Title: Proteome of human NCI-H157 lung squamous carcinoma cells carrying an empty vector (rows 1–226 of 7476)

NCI-H157 is a human cell line derived from squamous cell carcinoma of the lung. These cells were transfected with an empty expression vector. They serve as the control for cells overexpressing SERPINA3 (alpha-1-antichymotrypsin, AACT), a secreted serine protease inhibitor of the serpin family that is linked to lung cancer progression. Whole cells were digested and measured by label-free data-independent acquisition.

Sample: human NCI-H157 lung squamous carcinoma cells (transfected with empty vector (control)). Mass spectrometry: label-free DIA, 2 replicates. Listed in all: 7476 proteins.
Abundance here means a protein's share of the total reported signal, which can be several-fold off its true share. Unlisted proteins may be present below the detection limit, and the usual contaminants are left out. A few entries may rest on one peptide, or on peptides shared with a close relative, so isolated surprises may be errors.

1. H4C1 Histone H4  3.9%
2. ACTB Actin, cytoplasmic 1  2.8%
3. GAPDH Glyceraldehyde-3-phosphate dehydrogenase  2%
4. H2AX Histone H2AX  1.7%
5. HSP90AB1 Heat shock protein HSP 90-beta  1.5%
6. H1-4 Histone H1.4  1.3%
7. HSPA8 Heat shock cognate 71 kDa protein  1.1%
8. PPIA Peptidyl-prolyl cis-trans isomerase A  0.99%
9. YWHAZ 14-3-3 protein zeta/delta  0.79%
10. TMSB10 Thymosin beta-10  0.73%
11. TUBB Tubulin beta chain  0.71%
12. TUBA1C Tubulin alpha-1C chain  0.68%
13. ALDOA Fructose-bisphosphate aldolase A  0.6%
14. KRT8 Keratin, type II cytoskeletal 8  0.58%
15. MIF Macrophage migration inhibitory factor  0.54%
16. PRDX6 Peroxiredoxin-6  0.54%
17. PFN1 Profilin-1  0.52%
18. KRT18 Keratin, type I cytoskeletal 18  0.5%
19. LDHA L-lactate dehydrogenase A chain  0.49%
20. H1-5 Histone H1.5  0.49%
21. ANXA2 Annexin A2  0.47%
22. NPM1 Nucleophosmin  0.47%
23. PKM Pyruvate kinase PKM  0.47%
24. TMSB4X Thymosin beta-4  0.46%
25. RAN GTP-binding nuclear protein Ran  0.45%
26. CFL1 Cofilin-1  0.44%
27. H2BC12 Histone H2B type 1-K  0.44%
28. ENO1 Alpha-enolase  0.4%
29. NME1 Nucleoside diphosphate kinase A  0.4%
30. TXN Thioredoxin  0.4%
31. TPM4 Tropomyosin alpha-4 chain  0.39%
32. PRDX1 Peroxiredoxin-1  0.38%
33. HNRNPA1 Heterogeneous nuclear ribonucleoprotein A1  0.38%
34. AKR1B1 Aldo-keto reductase family 1 member B1  0.37%
35. VIM Vimentin  0.37%
36. RPS27A Ubiquitin-ribosomal protein eS31 fusion protein  0.35%
37. HNRNPK Heterogeneous nuclear ribonucleoprotein K  0.34%
38. HNRNPA2B1 Heterogeneous nuclear ribonucleoproteins A2/B1  0.32%
39. S100A6 Protein S100-A6  0.32%
40. PDIA3 Protein disulfide-isomerase A3  0.3%
41. RAB8A Ras-related protein Rab-8A  0.3%
42. TPI1 Triosephosphate isomerase  0.3%
43. HSPA9 Stress-70 protein, mitochondrial  0.29%
44. HNRNPU Heterogeneous nuclear ribonucleoprotein U  0.28%
45. HSPE1 10 kDa heat shock protein, mitochondrial  0.28%
46. EEF2 Elongation factor 2  0.28%
47. RPL27A Large ribosomal subunit protein uL15  0.27%
48. EEF1A1 Elongation factor 1-alpha 1  0.27%
49. S100A11 Protein S100-A11  0.27%
50. S100P Protein S100-P  0.25%
51. LMNA Prelamin-A/C  0.24%
52. RPL22 Large ribosomal subunit protein eL22  0.24%
53. EEF1G Elongation factor 1-gamma  0.24%
54. HSPA5 Endoplasmic reticulum chaperone BiP  0.24%
55. ANXA5 Annexin A5  0.23%
56. ARF1 ADP-ribosylation factor 1  0.23%
57. KRT7 Keratin, type II cytoskeletal 7  0.23%
58. LDHB L-lactate dehydrogenase B chain  0.22%
59. ACTN4 Alpha-actinin-4  0.22%
60. DCTPP1 dCTP pyrophosphatase 1  0.22%
61. EIF5A Eukaryotic translation initiation factor 5A-1  0.22%
62. HSPA1A Heat shock 70 kDa protein 1A  0.21%
63. HSP90AA1 Heat shock protein HSP 90-alpha  0.21%
64. RPS14 Small ribosomal subunit protein uS11  0.2%
65. RPL18 Large ribosomal subunit protein eL18  0.2%
66. RPS25 Small ribosomal subunit protein eS25  0.2%
67. PRSS1 Serine protease 1  0.2%
68. DDX5 Probable ATP-dependent RNA helicase DDX5  0.19%
69. HSP90B1 Endoplasmin  0.19%
70. HSPD1 60 kDa heat shock protein, mitochondrial  0.19%
71. HSPB1 Heat shock protein beta-1  0.19%
72. RPS3 Small ribosomal subunit protein uS3  0.19%
73. TKT Transketolase  0.19%
74. ATP5F1A ATP synthase F(1) complex subunit alpha, mitochondrial  0.18%
75. CNTNAP4 Contactin-associated protein-like 4  0.18%
76. SET Protein SET  0.18%
77. PPIB Peptidyl-prolyl cis-trans isomerase B  0.18%
78. YWHAB 14-3-3 protein beta/alpha  0.18%
79. S100A4 Protein S100-A4  0.17%
80. RPS8 Small ribosomal subunit protein eS8  0.17%
81. GSTP1 Glutathione S-transferase P  0.17%
82. ATP5F1B ATP synthase F(1) complex subunit beta, mitochondrial  0.17%
83. RPL11 Large ribosomal subunit protein uL5  0.17%
84. RAB15 Ras-related protein Rab-15  0.17%
85. TPM3 Tropomyosin alpha-3 chain  0.17%
86. ANXA1 Annexin A1  0.16%
87. RPLP2 Large ribosomal subunit protein P2  0.16%
88. SFN 14-3-3 protein sigma  0.16%
89. RPL7A Large ribosomal subunit protein eL8  0.16%
90. RPL13 Large ribosomal subunit protein eL13  0.16%
91. RPS6 Small ribosomal subunit protein eS6  0.16%
92. YWHAE 14-3-3 protein epsilon  0.15%
93. RPL6 Large ribosomal subunit protein eL6  0.15%
94. EIF4A1 Eukaryotic initiation factor 4A-I  0.15%
95. RPS9 Small ribosomal subunit protein uS4  0.15%
96. CALR Calreticulin  0.15%
97. RACK1 Small ribosomal subunit protein RACK1  0.15%
98. CLIC1 Chloride intracellular channel protein 1  0.14%
99. NCL Nucleolin  0.14%
100. PCBP1 Poly(rC)-binding protein 1  0.14%
101. SERPINH1 Serpin H1  0.14%
102. CANX Calnexin  0.14%
103. RPL10A Large ribosomal subunit protein uL1  0.14%
104. RPS18 Small ribosomal subunit protein uS13  0.14%
105. FSCN1 Fascin  0.14%
106. TUBB4B Tubulin beta-4B chain  0.14%
107. S100A10 Protein S100-A10  0.14%
108. FLNA Filamin-A  0.13%
109. PLEC Plectin  0.13%
110. H2BC11 Histone H2B type 1-J  0.13%
111. PRDX5 Peroxiredoxin-5, mitochondrial  0.13%
112. RPS27 Small ribosomal subunit protein eS27  0.13%
113. TAGLN2 Transgelin-2  0.13%
114. AHNAK Neuroblast differentiation-associated protein AHNAK  0.13%
115. RPS10 Small ribosomal subunit protein eS10  0.13%
116. CALM1 Calmodulin-1  0.13%
117. LGALS1 Galectin-1  0.13%
118. SUMO2 Small ubiquitin-related modifier 2  0.13%
119. ASS1 Argininosuccinate synthase  0.13%
120. PPA1 Inorganic pyrophosphatase  0.13%
121. VDAC2 Non-selective voltage-gated ion channel VDAC2  0.12%
122. SUB1 Activated RNA polymerase II transcriptional coactivator p15  0.12%
123. EIF3E Eukaryotic translation initiation factor 3 subunit E  0.12%
124. EEF1B2 Elongation factor 1-beta  0.12%
125. RPL12 Large ribosomal subunit protein uL11  0.12%
126. BASP1 Brain acid soluble protein 1  0.11%
127. RPL13A Large ribosomal subunit protein uL13  0.11%
128. RPL17 Large ribosomal subunit protein uL22  0.11%
129. RPL4 Large ribosomal subunit protein uL4  0.11%
130. RPS21 Small ribosomal subunit protein eS21  0.11%
131. TUFM Elongation factor Tu, mitochondrial  0.11%
132. CCT2 T-complex protein 1 subunit beta  0.11%
133. NACA Nascent polypeptide-associated complex subunit alpha, muscle-specific form  0.11%
134. SAR1A Small COPII coat GTPase SAR1A  0.11%
135. EEF1D Elongation factor 1-delta  0.11%
136. RPS20 Small ribosomal subunit protein uS10  0.11%
137. SRSF3 Serine/arginine-rich splicing factor 3  0.11%
138. RPL14 Large ribosomal subunit protein eL14  0.1%
139. DDX39A ATP-dependent RNA helicase DDX39A  0.1%
140. CCT4 T-complex protein 1 subunit delta  0.1%
141. SFPQ Splicing factor, proline- and glutamine-rich  0.1%
142. CD63 CD63 antigen  0.1%
143. HM13 Signal peptide peptidase  0.1%
144. MDH1 Malate dehydrogenase, cytoplasmic  0.1%
145. RPL35 Large ribosomal subunit protein uL29  0.1%
146. RPL23 Large ribosomal subunit protein uL14  0.1%
147. CLTC Clathrin heavy chain 1  0.1%
148. AIMP1 Aminoacyl tRNA synthase complex-interacting multifunctional protein 1  0.1%
149. RPS13 Small ribosomal subunit protein uS15  0.1%
150. EIF4B Eukaryotic translation initiation factor 4B  0.1%
151. EZR Ezrin  0.1%
152. WDR11 WD repeat-containing protein 11  0.1%
153. CCT3 T-complex protein 1 subunit gamma  0.099%
154. FUBP1 Far upstream element-binding protein 1  0.098%
155. HNRNPA3 Heterogeneous nuclear ribonucleoprotein A3  0.096%
156. P4HB Protein disulfide-isomerase  0.096%
157. H3-7 Histone H3-7  0.096%
158. RPSA Small ribosomal subunit protein uS2  0.095%
159. RPS4X Small ribosomal subunit protein eS4, X isoform  0.095%
160. SLC3A2 Amino acid transporter heavy chain SLC3A2  0.095%
161. RPLP0 Large ribosomal subunit protein uL10  0.095%
162. HNRNPC Heterogeneous nuclear ribonucleoproteins C1/C2  0.095%
163. FBLL1 RNA 2'-O-methyltransferase FBLL1  0.094%
164. VDAC1 Non-selective voltage-gated ion channel VDAC1  0.094%
165. GNA13 Guanine nucleotide-binding protein subunit alpha-13  0.093%
166. PPA2 Inorganic pyrophosphatase 2, mitochondrial  0.091%
167. SSBP1 Single-stranded DNA-binding protein, mitochondrial  0.091%
168. SLC25A4 ADP/ATP translocase 1  0.091%
169. DHX9 ATP-dependent RNA helicase A  0.09%
170. SNRPD3 Small nuclear ribonucleoprotein Sm D3  0.089%
171. PA2G4 Proliferation-associated protein 2G4  0.089%
172. HDGF Hepatoma-derived growth factor  0.089%
173. RPL23A Large ribosomal subunit protein uL23  0.089%
174. GPI Glucose-6-phosphate isomerase  0.088%
175. HMGB1 High mobility group protein B1  0.088%
176. MYL6 Myosin light polypeptide 6  0.087%
177. RPS19 Small ribosomal subunit protein eS19  0.087%
178. RAP1A Ras-related protein Rap-1A  0.087%
179. KPNA2 Importin subunit alpha-1  0.087%
180. IDH2 Isocitrate dehydrogenase [NADP], mitochondrial  0.087%
181. RPS3A Small ribosomal subunit protein eS1  0.084%
182. XPO1 Exportin-1  0.084%
183. UBE2V2 Ubiquitin-conjugating enzyme E2 variant 2  0.083%
184. TAF15 TATA-binding protein-associated factor 2N  0.083%
185. PCBP2 Poly(rC)-binding protein 2  0.083%
186. RPS7 Small ribosomal subunit protein eS7  0.083%
187. TALDO1 Transaldolase  0.082%
188. PRDX2 Peroxiredoxin-2  0.082%
189. DDX21 Nucleolar RNA helicase 2  0.082%
190. RPL9 Large ribosomal subunit protein uL6  0.082%
191. HNRNPDL Heterogeneous nuclear ribonucleoprotein D-like  0.082%
192. UGDH UDP-glucose 6-dehydrogenase  0.082%
193. NQO1 NAD(P)H dehydrogenase [quinone] 1  0.081%
194. UBA1 Ubiquitin-like modifier-activating enzyme 1  0.081%
195. PGD 6-phosphogluconate dehydrogenase, decarboxylating  0.081%
196. RPL5 Large ribosomal subunit protein uL18  0.081%
197. CKB Creatine kinase B-type  0.081%
198. RAB7A Ras-related protein Rab-7a  0.081%
199. TPM1 Tropomyosin alpha-1 chain  0.08%
200. RPS16 Small ribosomal subunit protein uS9  0.08%
201. EBP 3-beta-hydroxysteroid-Delta(8),Delta(7)-isomerase  0.08%
202. NASP Nuclear autoantigenic sperm protein  0.08%
203. RPL38 Large ribosomal subunit protein eL38  0.079%
204. SRSF1 Serine/arginine-rich splicing factor 1  0.079%
205. COX4I1 Cytochrome c oxidase subunit 4 isoform 1, mitochondrial  0.079%
206. HSPA4 Heat shock 70 kDa protein 4  0.079%
207. PEBP1 Phosphatidylethanolamine-binding protein 1  0.078%
208. HNRNPR Heterogeneous nuclear ribonucleoprotein R  0.078%
209. BSG Basigin  0.078%
210. FKBP1A Peptidyl-prolyl cis-trans isomerase FKBP1A  0.078%
211. ARPC4 Actin-related protein 2/3 complex subunit 4  0.077%
212. PGK1 Phosphoglycerate kinase 1  0.076%
213. RPS2 Small ribosomal subunit protein uS5  0.076%
214. AHCY Adenosylhomocysteinase  0.076%
215. FUS RNA-binding protein FUS  0.076%
216. RPL36 Large ribosomal subunit protein eL36  0.076%
217. ATP5F1D ATP synthase F(1) complex subunit delta, mitochondrial  0.075%
218. YBX1 Y-box-binding protein 1  0.075%
219. MDH2 Malate dehydrogenase, mitochondrial  0.075%
220. EIF6 Eukaryotic translation initiation factor 6  0.075%
221. IFITM3 Interferon-induced transmembrane protein 3  0.074%
222. PSME1 Proteasome activator complex subunit 1  0.074%
223. RPS11 Small ribosomal subunit protein uS17  0.074%
224. CCT7 T-complex protein 1 subunit eta  0.073%
225. YWHAQ 14-3-3 protein theta  0.073%
226. RPL27 Large ribosomal subunit protein eL27  0.073%

The most abundant proteins are the usual ones for a proliferating cultured line: core and linker histones, cytoplasmic actin, glycolytic enzymes such as GAPDH, ALDOA, PKM and ENO1, and HSP70/HSP90 chaperones. The epithelial keratins 8 and 18 sit near the top together with vimentin, consistent with a carcinoma line that expresses both intermediate-filament types.